HPRT1, Hypoxanthine phosphoribosyltransferase in Cavia porcellus

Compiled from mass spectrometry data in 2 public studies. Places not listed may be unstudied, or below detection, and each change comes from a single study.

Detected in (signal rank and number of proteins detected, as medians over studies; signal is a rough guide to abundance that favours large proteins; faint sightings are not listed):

  retina  #980 of 6600 (1 study)
  cochlea  #530 of 1300 (1 study)
  choroid  #1900 of 6700 (1 study)
  sclera  #1900 of 6100 (1 study)